## UBA1 – Ubiquitin-like modifier-activating enzyme 1, Macaca mulatta

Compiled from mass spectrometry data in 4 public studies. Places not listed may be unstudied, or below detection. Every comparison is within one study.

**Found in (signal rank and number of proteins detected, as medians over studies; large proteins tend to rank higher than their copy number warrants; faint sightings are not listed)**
* pituitary gland [no. 140 of 7200 (1 study)]
* adrenal gland [no. 210 of 7100 (1 study)]
* spleen [no. 260 of 6400 (1 study)]
* stomach [no. 310 of 6600 (1 study)]
* hypothalamus [no. 300 of 6100 (1 study)]
* cecum [no. 320 of 6500 (1 study)]
* primary visual cortex [no. 150 of 1200 (1 study)]
* frontal pole [no. 360 of 6000 (1 study)]
* aortic arch [no. 320 of 4800 (1 study)]
* hippocampus [no. 350 of 5800 (1 study)]
* uterus [no. 320 of 4800 (1 study)]
* lung [no. 380 of 6200 (1 study)]
* superior temporal gyrus [no. 380 of 6000 (1 study)]
* supramarginal gyrus [no. 390 of 6200 (1 study)]
* duodenum [no. 380 of 5900 (1 study)]
* kidney [no. 410 of 5900 (1 study)]
* thyroid gland [no. 380 of 5000 (1 study)]
* entorhinal cortex [no. 190 of 1300 (1 study)]
* carotid artery [no. 360 of 4500 (1 study)]
* pancreas [no. 420 of 5300 (1 study)]
* skin of back [no. 460 of 5300 (1 study)]
* dorsolateral prefrontal cortex [no. 210 of 1100 (1 study)]
* seminal plasma [no. 270 of 1600 (1 study)]
* femoral artery [no. 390 of 3500 (1 study)]
* liver [no. 620 of 4900 (1 study)]
* skeletal muscle [no. 550 of 2000 (1 study)]

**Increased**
* gestation day 110 vs day 85 — albumin-depleted amniotic fluid from pregnant rhesus macaques — 1.5× (n=7)

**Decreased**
* gestation day 135 vs day 110 — albumin-depleted amniotic fluid from pregnant rhesus macaques — 1.3× (n=7)